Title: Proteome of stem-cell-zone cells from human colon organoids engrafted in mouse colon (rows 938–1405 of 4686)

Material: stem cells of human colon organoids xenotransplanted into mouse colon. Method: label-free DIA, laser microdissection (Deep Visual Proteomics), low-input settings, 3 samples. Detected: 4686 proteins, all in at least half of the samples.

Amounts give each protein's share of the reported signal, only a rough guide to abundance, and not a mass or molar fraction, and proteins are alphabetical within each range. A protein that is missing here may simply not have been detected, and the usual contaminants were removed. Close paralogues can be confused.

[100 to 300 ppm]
* AARS1 (Alanine--tRNA ligase, cytoplasmic)
* ABCE1 (ATP-binding cassette sub-family E member 1)
* ABCF1 (ATP-binding cassette sub-family F member 1)
* ABHD12 (Lysophosphatidylserine lipase ABHD12)
* ABI1 (Abl interactor 1)
* ACAD9 (Complex I assembly factor ACAD9, mitochondrial)
* ACADSB (Short/branched chain specific acyl-CoA dehydrogenase, mitochondrial)
* ACO1 (Cytoplasmic aconitate hydratase)
* ACTL6A (Actin-like protein 6A)
* ADAR (Double-stranded RNA-specific adenosine deaminase)
* ADSS2 (Adenylosuccinate synthetase isozyme 2)
* AFG2A (ATPase family gene 2 protein homolog A)
* AGK (Acylglycerol kinase, mitochondrial)
* AHSA1 (Activator of 90 kDa heat shock protein ATPase homolog 1)
* AIMP1 (Aminoacyl tRNA synthase complex-interacting multifunctional protein 1)
* AKR7A2 (Aflatoxin B1 aldehyde reductase member 2)
* AKR7A3 (Aldo-keto reductase family 7 member A3)
* ALDH3A2 (Aldehyde dehydrogenase family 3 member A2)
* ANP32A (Acidic leucine-rich nuclear phosphoprotein 32 family member A)
* AP1G1 (AP-1 complex subunit gamma-1)
* AP1M2 (AP-1 complex subunit mu-2)
* AP2B1 (AP-2 complex subunit beta)
* AP2M1 (AP-2 complex subunit mu)
* AP2S1 (AP-2 complex subunit sigma)
* APEH (Acylamino-acid-releasing enzyme)
* APOD (Apolipoprotein D)
* APRT (Adenine phosphoribosyltransferase)
* ARF6 (ADP-ribosylation factor 6)
* ARFGAP1 (ADP-ribosylation factor GTPase-activating protein 1)
* ARFGAP2 (ADP-ribosylation factor GTPase-activating protein 2)
* ARFGEF1 (Brefeldin A-inhibited guanine nucleotide-exchange protein 1)
* ARG1 (Arginase-1)
* ARGLU1 (Arginine and glutamate-rich protein 1)
* ARHGAP1 (Rho GTPase-activating protein 1)
* ARL1 (ADP-ribosylation factor-like protein 1)
* ARPC1A (Actin-related protein 2/3 complex subunit 1A)
* ARPIN (Arpin)
* ARPP19 (cAMP-regulated phosphoprotein 19)
* ASAH1 (Acid ceramidase)
* ATAD3A (ATPase family AAA domain-containing protein 3A)
* ATP1B3 (Sodium/potassium-transporting ATPase subunit beta-3)
* ATP6V0D1 (V-type proton ATPase subunit d 1)
* ATP6V1E1 (V-type proton ATPase subunit E 1)
* B3GNT6 (Acetylgalactosaminyl-O-glycosyl-glycoprotein beta-1,3-N-acetylglucosaminyltransferase)
* BAIAP2L1 (BAR/IMD domain-containing adapter protein 2-like 1)
* BCKDHA (2-oxoisovalerate dehydrogenase subunit alpha, mitochondrial)
* BCL10 (B-cell lymphoma/leukemia 10)
* BCLAF1 (Bcl-2-associated transcription factor 1)
* BDH2 (Dehydrogenase/reductase SDR family member 6)
* BLMH (Bleomycin hydrolase)
* BLVRB (Flavin reductase (NADPH))
* BOLA2 (BolA-like protein 2)
* BRI3BP (BRI3-binding protein)
* BRK1 (Protein BRICK1)
* BROX (BRO1 domain-containing protein BROX)
* BTF3L4 (Transcription factor BTF3 homolog 4)
* BUB3 (Mitotic checkpoint protein BUB3)
* BZW1 (eIF5-mimic protein 2)
* CAMK2D (Calcium/calmodulin-dependent protein kinase type II subunit delta)
* CAV1 (Caveolin-1)
* CAVIN3 (Caveolae-associated protein 3)
* CBX3 (Chromobox protein homolog 3)
* CCAR1 (Cell division cycle and apoptosis regulator protein 1)
* CCAR2 (Cell cycle and apoptosis regulator protein 2)
* CEACAM5 (Cell adhesion molecule CEACAM5)
* CEP85 (Centrosomal protein of 85 kDa)
* CHMP2A (Charged multivesicular body protein 2a)
* CHMP4B (Charged multivesicular body protein 4b)
* CLCA4 (Calcium-activated chloride channel regulator 4)
* CLDN3 (Claudin-3)
* CLPP (ATP-dependent Clp protease proteolytic subunit, mitochondrial)
* CLTB (Clathrin light chain B)
* CNPY2 (Protein canopy homolog 2)
* COA3 (Cytochrome c oxidase assembly factor 3 homolog, mitochondrial)
* COL4A2 (Collagen alpha-2(IV) chain)
* COL5A1 (Collagen alpha-1(V) chain)
* COL6A5 (Collagen alpha-5(VI) chain)
* COMT (Catechol O-methyltransferase)
* COPE (Coatomer subunit epsilon)
* COPZ1 (Coatomer subunit zeta-1)
* CORO1C (Coronin-1C)
* CORO7 (Coronin-7)
* COX7C (Cytochrome c oxidase subunit 7C, mitochondrial)
* CPNE1 (Copine-1)
* CPSF1 (Cleavage and polyadenylation specificity factor subunit 1)
* CPT1A (Carnitine O-palmitoyltransferase 1, liver isoform)
* CPT2 (Carnitine O-palmitoyltransferase 2, mitochondrial)
* CSDE1 (Cold shock domain-containing protein E1)
* CSNK2B (Casein kinase II subunit beta)
* CST3 (Cystatin-C)
* CST4 (Cystatin-S)
* CTBP1 (C-terminal-binding protein 1)
* CUTA (Protein CutA)
* CXADR (Coxsackievirus and adenovirus receptor)
* CYB5B (Cytochrome b5 type B)
* CYB5R3 (NADH-cytochrome b5 reductase 3)
* CYP51A1 (Lanosterol 14-alpha demethylase)
* DBI (Acyl-CoA-binding protein)
* DCTN2 (Dynactin subunit 2)
* DCTPP1 (dCTP pyrophosphatase 1)
* DDT (D-dopachrome decarboxylase)
* DDX42 (ATP-dependent RNA helicase DDX42)
* DDX46 (Probable ATP-dependent RNA helicase DDX46)
* DEK (Protein DEK)
* DGLUCY (D-glutamate cyclase, mitochondrial)
* DHCR7 (7-dehydrocholesterol reductase)
* DHRS1 (Dehydrogenase/reductase SDR family member 1)
* DHRS7 (Dehydrogenase/reductase SDR family member 7)
* DHX15 (ATP-dependent RNA helicase DHX15)
* DNAJA2 (DnaJ homolog subfamily A member 2)
* DNAJB1 (DnaJ homolog subfamily B member 1)
* DNAJB11 (DnaJ homolog subfamily B member 11)
* DNAJC3 (DnaJ homolog subfamily C member 3)
* DNAJC8 (DnaJ homolog subfamily C member 8)
* DPP3 (Dipeptidyl peptidase 3)
* DPY30 (Protein dpy-30 homolog)
* DPYSL3 (Dihydropyrimidinase-related protein 3)
* DTYMK (Thymidylate kinase)
* DYNC1I2 (Cytoplasmic dynein 1 intermediate chain 2)
* EBP (3-beta-hydroxysteroid-Delta(8),Delta(7)-isomerase)
* ECHDC1 (Ethylmalonyl-CoA decarboxylase)
* EHD2 (EH domain-containing protein 2)
* EHD4 (EH domain-containing protein 4)
* EIF1 (Eukaryotic translation initiation factor 1)
* EIF2S2 (Eukaryotic translation initiation factor 2 subunit 2)
* EIF2S3 (Eukaryotic translation initiation factor 2 subunit 3)
* EIF3G (Eukaryotic translation initiation factor 3 subunit G)
* EIF3H (Eukaryotic translation initiation factor 3 subunit H)
* EIF3I (Eukaryotic translation initiation factor 3 subunit I)
* EIF3J (Eukaryotic translation initiation factor 3 subunit J)
* EIF3L (Eukaryotic translation initiation factor 3 subunit L)
* EIF4A2 (Eukaryotic initiation factor 4A-II)
* EIF5 (Eukaryotic translation initiation factor 5)
* EMD (Emerin)
* EML2 (Echinoderm microtubule-associated protein-like 2)
* EPHX2 (Bifunctional epoxide hydrolase 2)
* EPS8L3 (Epidermal growth factor receptor kinase substrate 8-like protein 3)
* ESRP1 (Epithelial splicing regulatory protein 1)
* ESYT1 (Extended synaptotagmin-1)
* ETF1 (Eukaryotic peptide chain release factor subunit 1)
* EVPL (Envoplakin)
* F11R (Junctional adhesion molecule A)
* FABP1 (Fatty acid-binding protein, liver)
* FAF2 (FAS-associated factor 2)
* FAM120A (Constitutive coactivator of PPAR-gamma-like protein 1)
* FAM162A (Protein FAM162A)
* FAM3D (Protein FAM3D)
* FARSB (Phenylalanine--tRNA ligase beta subunit)
* FBLL1 (RNA 2'-O-methyltransferase FBLL1)
* FCGR1A (High affinity immunoglobulin gamma Fc receptor I)
* FEN1 (Flap endonuclease 1)
* FERMT1 (Fermitin family homolog 1)
* FHL2 (Four and a half LIM domains protein 2)
* FIS1 (Mitochondrial fission 1 protein)
* FKBP4 (Peptidyl-prolyl cis-trans isomerase FKBP4)
* FLNC (Filamin-C)
* FLOT2 (Flotillin-2)
* FMC1 (Protein FMC1 homolog)
* FSCN1 (Fascin)
* FTL (Ferritin light chain)
* G6PD (Glucose-6-phosphate 1-dehydrogenase)
* GALE (UDP-glucose 4-epimerase)
* GALNT12 (Polypeptide N-acetylgalactosaminyltransferase 12)
* GALNT2 (Polypeptide N-acetylgalactosaminyltransferase 2)
* GARS1 (Glycine--tRNA ligase)
* GART (Trifunctional purine biosynthetic protein adenosine-3)
* GCN1 (Stalled ribosome sensor GCN1)
* GET3 (ATPase GET3)
* GFM1 (Elongation factor G, mitochondrial)
* GFUS (GDP-L-fucose synthase)
* GGCT (Gamma-glutamylcyclotransferase)
* GLG1 (Golgi apparatus protein 1)
* GLS (Glutaminase kidney isoform, mitochondrial)
* GMFB (Glia maturation factor beta)
* GMPPB (Mannose-1-phosphate guanylyltransferase catalytic subunit beta)
* GMPS (GMP synthase [glutamine-hydrolyzing])
* GNA11 (Guanine nucleotide-binding protein subunit alpha-11)
* GNAI3 (Guanine nucleotide-binding protein G(i) subunit alpha-3)
* GNAS (Guanine nucleotide-binding protein G(s) subunit alpha isoforms short)
* GNE (Bifunctional UDP-N-acetylglucosamine 2-epimerase/N-acetylmannosamine kinase)
* GNG5 (Guanine nucleotide-binding protein G(I)/G(S)/G(O) subunit gamma-5)
* GOLPH3L (Golgi phosphoprotein 3-like)
* GPD1L (Glycerol-3-phosphate dehydrogenase 1-like protein)
* GPHN (Gephyrin)
* GSPT1 (Eukaryotic peptide chain release factor GTP-binding subunit ERF3A)
* GSTM1 (Glutathione S-transferase Mu 1)
* GSTM3 (Glutathione S-transferase Mu 3)
* GUSB (Beta-glucuronidase)
* HARS1 (Histidine--tRNA ligase, cytoplasmic)
* HCCS (Holocytochrome c-type synthase)
* HEBP1 (Heme-binding protein 1)
* HEXB (Beta-hexosaminidase subunit beta)
* HIBADH (3-hydroxyisobutyrate dehydrogenase, mitochondrial)
* HIBCH (3-hydroxyisobutyryl-CoA hydrolase, mitochondrial)
* HID1 (Protein HID1)
* HIGD1A (HIG1 domain family member 1A, mitochondrial)
* HINT2 (Adenosine 5'-monophosphoramidase HINT2)
* HLA-F (HLA class I histocompatibility antigen, alpha chain F)
* HM13 (Signal peptide peptidase)
* HMGA1 (High mobility group protein HMG-I/HMG-Y)
* HMGB3 (High mobility group protein B3)
* HNF4A (Hepatocyte nuclear factor 4-alpha)
* HNRNPH3 (Heterogeneous nuclear ribonucleoprotein H3)
* HNRNPUL1 (Heterogeneous nuclear ribonucleoprotein U-like protein 1)
* HPCAL1 (Hippocalcin-like protein 1)
* HSD17B8 ((3R)-3-hydroxyacyl-CoA dehydrogenase)
* HTRA2 (Serine protease HTRA2, mitochondrial)
* IDE (Insulin-degrading enzyme)
* IDH3A (Isocitrate dehydrogenase [NAD] subunit alpha, mitochondrial)
* IDH3G (Isocitrate dehydrogenase [NAD] subunit gamma, mitochondrial)
* INF2 (Inverted formin-2)
* IST1 (IST1 homolog)
* ITGA3 (Integrin alpha-3)
* KARS1 (Lysine--tRNA ligase)
* KCTD14 (BTB/POZ domain-containing protein KCTD14)
* KLC4 (Kinesin light chain 4)
* LAMB1 (Laminin subunit beta-1)
* LARS1 (Leucine--tRNA ligase, cytoplasmic)
* LBR (Delta(14)-sterol reductase LBR)
* LCP1 (Plastin-2)
* LEMD2 (LEM domain-containing protein 2)
* LIN7C (Protein lin-7 homolog C)
* LPCAT2 (Lysophosphatidylcholine acyltransferase 2)
* LRP1 (Prolow-density lipoprotein receptor-related protein 1)
* LRRFIP1 (Leucine-rich repeat flightless-interacting protein 1)
* LTA4H (Leukotriene A-4 hydrolase)
* LTBP4 (Latent-transforming growth factor beta-binding protein 4)
* LYPLA1 (Acyl-protein thioesterase 1)
* LYPLA2 (Acyl-protein thioesterase 2)
* M6PR (Cation-dependent mannose-6-phosphate receptor)
* MACROH2A2 (Core histone macro-H2A.2)
* MAGOH (Protein mago nashi homolog)
* MAP4 (Microtubule-associated protein 4)
* MAPK13 (Mitogen-activated protein kinase 13)
* MARCKSL1 (MARCKS-related protein)
* MAT2A (S-adenosylmethionine synthase isoform type-2)
* MAT2B (Methionine adenosyltransferase 2 subunit beta)
* MCCC2 (Methylcrotonoyl-CoA carboxylase beta chain, mitochondrial)
* MCM4 (DNA replication licensing factor MCM4)
* MCM6 (DNA replication licensing factor MCM6)
* MCTS1 (Malignant T-cell-amplified sequence 1)
* ME1 (NADP-dependent malic enzyme)
* MIF (Macrophage migration inhibitory factor)
* MMUT (Methylmalonyl-CoA mutase, mitochondrial)
* MOGS (Mannosyl-oligosaccharide glucosidase)
* MRPL24 (Large ribosomal subunit protein uL24m)
* MRPL37 (Large ribosomal subunit protein mL37)
* MRPL38 (Large ribosomal subunit protein mL38)
* MRPL40 (Large ribosomal subunit protein mL40)
* MRPL43 (Large ribosomal subunit protein mL43)
* MRPL47 (Large ribosomal subunit protein uL29m)
* MRPL49 (Large ribosomal subunit protein mL49)
* MRRF (Ribosome-recycling factor, mitochondrial)
* MSL1 (Male-specific lethal 1 homolog)
* MT-CO1 (Cytochrome c oxidase subunit 1)
* MT-ND5 (NADH-ubiquinone oxidoreductase chain 5)
* MTDH (Protein LYRIC)
* MYH10 (Myosin-10)
* MYO1B (Unconventional myosin-Ib)
* MYO7B (Unconventional myosin-VIIb)
* NAA15 (N-alpha-acetyltransferase 15, NatA auxiliary subunit)
* NAGK (N-acetyl-D-glucosamine kinase)
* NAPA (Alpha-soluble NSF attachment protein)
* NAPRT (Nicotinate phosphoribosyltransferase)
* NAXE (NAD(P)H-hydrate epimerase)
* NCKAP1 (Nck-associated protein 1)
* NDRG1 (Protein NDRG1)
* NDUFA5 (NADH dehydrogenase [ubiquinone] 1 alpha subcomplex subunit 5)
* NDUFA6 (NADH dehydrogenase [ubiquinone] 1 alpha subcomplex subunit 6)
* NDUFA7 (NADH dehydrogenase [ubiquinone] 1 alpha subcomplex subunit 7)
* NDUFA8 (NADH dehydrogenase [ubiquinone] 1 alpha subcomplex subunit 8)
* NDUFB3 (NADH dehydrogenase [ubiquinone] 1 beta subcomplex subunit 3)
* NDUFB5 (NADH dehydrogenase [ubiquinone] 1 beta subcomplex subunit 5, mitochondrial)
* NDUFB8 (NADH dehydrogenase [ubiquinone] 1 beta subcomplex subunit 8, mitochondrial)
* NDUFB9 (NADH dehydrogenase [ubiquinone] 1 beta subcomplex subunit 9)
* NDUFS4 (NADH dehydrogenase [ubiquinone] iron-sulfur protein 4, mitochondrial)
* NDUFS7 (NADH dehydrogenase [ubiquinone] iron-sulfur protein 7, mitochondrial)
* NDUFS8 (NADH dehydrogenase [ubiquinone] iron-sulfur protein 8, mitochondrial)
* NDUFV3 (NADH dehydrogenase [ubiquinone] flavoprotein 3, mitochondrial)
* NEDD8 (Ubiquitin-like protein NEDD8)
* NID2 (Nidogen-2)
* NIT2 (Omega-amidase NIT2)
* NPEPPS (Puromycin-sensitive aminopeptidase)
* NPTN (Neuroplastin)
* NSDHL (Sterol-4-alpha-carboxylate 3-dehydrogenase, decarboxylating)
* NUCB1 (Nucleobindin-1)
* NUDC (Nuclear migration protein nudC)
* NUDT21 (Cleavage and polyadenylation specificity factor subunit 5)
* NUP205 (Nuclear pore complex protein Nup205)
* OLA1 (Obg-like ATPase 1)
* OPA1 (Dynamin-like GTPase OPA1, mitochondrial)
* OSBP (Oxysterol-binding protein 1)
* OSTF1 (Osteoclast-stimulating factor 1)
* OXCT1 (Succinyl-CoA:3-ketoacid coenzyme A transferase 1, mitochondrial)
* PAFAH1B3 (Platelet-activating factor acetylhydrolase IB subunit alpha1)
* PAK2 (Serine/threonine-protein kinase PAK 2)
* PALLD (Palladin)
* PAPSS2 (Bifunctional 3'-phosphoadenosine 5'-phosphosulfate synthase 2)
* PARVA (Alpha-parvin)
* PCYOX1 (Prenylcysteine oxidase 1)
* PDAP1 (28 kDa heat- and acid-stable phosphoprotein)
* PDCD10 (Programmed cell death protein 10)
* PDCD6 (Programmed cell death protein 6)
* PDIA5 (Protein disulfide-isomerase A5)
* PEF1 (Peflin)
* PGAM1 (Phosphoglycerate mutase 1)
* PGAM5 (Serine/threonine-protein phosphatase PGAM5, mitochondrial)
* PGLS (6-phosphogluconolactonase)
* PGM3 (Phosphoacetylglucosamine mutase)
* PICALM (Phosphatidylinositol-binding clathrin assembly protein)
* PITRM1 (Presequence protease, mitochondrial)
* PLA2G4A (Cytosolic phospholipase A2)
* PLCB3 (1-phosphatidylinositol 4,5-bisphosphate phosphodiesterase beta-3)
* PLCH1 (1-phosphatidylinositol 4,5-bisphosphate phosphodiesterase eta-1)
* PLK2 (Serine/threonine-protein kinase PLK2)
* PLXNB2 (Plexin-B2)
* PMM2 (Phosphomannomutase 2)
* PMPCB (Mitochondrial-processing peptidase subunit beta)
* PNP (Purine nucleoside phosphorylase)
* POLA1 (DNA polymerase alpha catalytic subunit)
* PPM1G (Protein phosphatase 1G)
* PPP1CB (Serine/threonine-protein phosphatase PP1-beta catalytic subunit)
* PPP1R12A (Protein phosphatase 1 regulatory subunit 12A)
* PPP1R1B (Protein phosphatase 1 regulatory subunit 1B)
* PPP1R7 (Protein phosphatase 1 regulatory subunit 7)
* PRKAA1 (5'-AMP-activated protein kinase catalytic subunit alpha-1)
* PRMT5 (Protein arginine N-methyltransferase 5)
* PRPF40A (Pre-mRNA-processing factor 40 homolog A)
* PRPSAP2 (Phosphoribosyl pyrophosphate synthase-associated protein 2)
* PSMB2 (Proteasome subunit beta type-2)
* PSMB7 (Proteasome subunit beta type-7)
* PSMD1 (26S proteasome non-ATPase regulatory subunit 1)
* PSMD12 (26S proteasome non-ATPase regulatory subunit 12)
* PSMD3 (26S proteasome non-ATPase regulatory subunit 3)
* PSMD5 (26S proteasome non-ATPase regulatory subunit 5)
* PSMD6 (26S proteasome non-ATPase regulatory subunit 6)
* PSMD7 (26S proteasome non-ATPase regulatory subunit 7)
* PSME3 (Proteasome activator complex subunit 3)
* PTGFRN (Prostaglandin F2 receptor negative regulator)
* PUF60 (Poly(U)-binding-splicing factor PUF60)
* PYGL (Glycogen phosphorylase, liver form)
* QDPR (Dihydropteridine reductase)
* RAB27A (Ras-related protein Rab-27A)
* RAB35 (Ras-related protein Rab-35)
* RAB5A (Ras-related protein Rab-5A)
* RABGEF1 (Rab5 GDP/GTP exchange factor)
* RABIF (Guanine nucleotide exchange factor MSS4)
* RAD21 (Double-strand-break repair protein rad21 homolog)
* RANGAP1 (Ran GTPase-activating protein 1)
* RBM25 (RNA-binding protein 25)
* RBM28 (RNA-binding protein 28)
* RCC1 (Regulator of chromosome condensation)
* RCC2 (Protein RCC2)
* RCN1 (Reticulocalbin-1)
* REEP5 (Receptor expression-enhancing protein 5)
* RETREG3 (Reticulophagy regulator 3)
* RHOT2 (Mitochondrial Rho GTPase 2)
* RNPS1 (RNA-binding protein with serine-rich domain 1)
* RPA2 (Replication protein A 32 kDa subunit)
* RPL10 (Large ribosomal subunit protein uL16)
* RPL18A (Large ribosomal subunit protein eL20)
* RPL21 (Large ribosomal subunit protein eL21)
* RPL36AL (Ribosomal protein eL42-like)
* RPL5 (Large ribosomal subunit protein uL18)
* RPS17 (Small ribosomal subunit protein eS17)
* RPS27L (Ribosomal protein eS27-like)
* RPS28 (Small ribosomal subunit protein eS28)
* RPS6KA1 (Ribosomal protein S6 kinase alpha-1)
* RSL1D1 (Ribosomal L1 domain-containing protein 1)
* RSU1 (Ras suppressor protein 1)
* RTRAF (RNA transcription, translation and transport factor protein)
* S100A16 (Protein S100-A16)
* SAMHD1 (Deoxynucleoside triphosphate triphosphohydrolase SAMHD1)
* SAMM50 (Sorting and assembly machinery component 50 homolog)
* SARNP (SAP domain-containing ribonucleoprotein)
* SARS1 (Serine--tRNA ligase, cytoplasmic)
* SBDS (Ribosome maturation protein SBDS)
* SEC11A (Signal peptidase complex catalytic subunit SEC11A)
* SEC23A (Protein transport protein Sec23A)
* SEC23B (Protein transport protein Sec23B)
* SEPTIN11 (Septin-11)
* SEPTIN9 (Septin-9)
* SERPINH1 (Serpin H1)
* SF1 (Splicing factor 1)
* SF3A1 (Splicing factor 3A subunit 1)
* SF3A3 (Splicing factor 3A subunit 3)
* SGSM3 (Small G protein signaling modulator 3)
* SH3GL1 (Endophilin-A2)
* SIPA1 (Signal-induced proliferation-associated protein 1)
* SKP1 (S-phase kinase-associated protein 1)
* SLC25A12 (Electrogenic aspartate/glutamate antiporter SLC25A12, mitochondrial)
* SLC25A13 (Electrogenic aspartate/glutamate antiporter SLC25A13, mitochondrial)
* SMC1A (Structural maintenance of chromosomes protein 1A)
* SMC3 (Structural maintenance of chromosomes protein 3)
* SMS (Spermine synthase)
* SMU1 (WD40 repeat-containing protein SMU1)
* SNAP23 (Synaptosomal-associated protein 23)
* SNRPA1 (U2 small nuclear ribonucleoprotein A')
* SNRPF (Small nuclear ribonucleoprotein F)
* SNX12 (Sorting nexin-12)
* SOD1 (Superoxide dismutase [Cu-Zn])
* SON (Protein SON)
* SRC (Proto-oncogene tyrosine-protein kinase Src)
* SRP14 (Signal recognition particle 14 kDa protein)
* SRPRA (Signal recognition particle receptor subunit alpha)
* SRRM2 (Serine/arginine repetitive matrix protein 2)
* SSRP1 (FACT complex subunit SSRP1)
* STX18 (Syntaxin-18)
* SUCLA2 (Succinate--CoA ligase [ADP-forming] subunit beta, mitochondrial)
* SUMO2 (Small ubiquitin-related modifier 2)
* SUPT16H (FACT complex subunit SPT16)
* SYNGR2 (Synaptogyrin-2)
* SYPL1 (Synaptophysin-like protein 1)
* TADA2B (Transcriptional adapter 2-beta)
* TAPBP (Tapasin)
* TBC1D15 (TBC1 domain family member 15)
* TBCC (Tubulin-specific chaperone C)
* TBL3 (Transducin beta-like protein 3)
* TECR (Very-long-chain enoyl-CoA reductase)
* TFAM (Transcription factor A, mitochondrial)
* TFRC (Transferrin receptor protein 1)
* THADA (tRNA (32-2'-O)-methyltransferase regulator THADA)
* THRAP3 (Thyroid hormone receptor-associated protein 3)
* TIAL1 (Nucleolysin TIAR)
* TJP1 (Tight junction protein 1)
* TJP2 (Tight junction protein 2)
* TLK2 (Serine/threonine-protein kinase tousled-like 2)
* TM9SF3 (Transmembrane 9 superfamily member 3)
* TMEM11 (Transmembrane protein 11, mitochondrial)
* TMEM30B (Cell cycle control protein 50B)
* TMEM43 (Transmembrane protein 43)
* TMEM97 (Sigma intracellular receptor 2)
* TMSB10 (Thymosin beta-10)
* TNKS1BP1 (182 kDa tankyrase-1-binding protein)
* TNXB (Tenascin-X)
* TOP1 (DNA topoisomerase 1)
* TOR4A (Torsin-4A)
* TPD52 (Tumor protein D52)
* TPP2 (Tripeptidyl-peptidase 2)
* TPR (Nucleoprotein TPR)
* TRAPPC3 (Trafficking protein particle complex subunit 3)
* TRIM25 (E3 ubiquitin/ISG15 ligase TRIM25)
* TRPM4 (Transient receptor potential cation channel subfamily M member 4)
* TSN (Translin)
* TSPAN13/TSPAN31 (Tetraspanin-13)
* TUBB6 (Tubulin beta-6 chain)
* UBA2 (SUMO-activating enzyme subunit 2)
* UBE2D3 (Ubiquitin-conjugating enzyme E2 D3)
* UBE2I (SUMO-conjugating enzyme UBC9)
* UBE2M (NEDD8-conjugating enzyme Ubc12)
* UFL1 (E3 UFM1-protein ligase 1)
* UFM1 (Ubiquitin-fold modifier 1)
* UGT1A6 (UDP-glucuronosyltransferase 1A6)
* UGT2B7 (UDP-glucuronosyltransferase 2B7)
* UPF1 (Regulator of nonsense transcripts 1)
* USO1 (General vesicular transport factor p115)
* USP5 (Ubiquitin carboxyl-terminal hydrolase 5)
* VAMP8 (Vesicle-associated membrane protein 8)
* VAPB (Vesicle-associated membrane protein-associated protein B/C)
* VPS29 (Vacuolar protein sorting-associated protein 29)
* VWA8 (von Willebrand factor A domain-containing protein 8)
* WASF2 (Actin-binding protein WASF2)
* XPNPEP1 (Xaa-Pro aminopeptidase 1)
* XPO1 (Exportin-1)
* XRN2 (5'-3' exoribonuclease 2)
* YARS2 (Tyrosine--tRNA ligase, mitochondrial)
* ZG16 (Zymogen granule membrane protein 16)
* ZYX (Zyxin)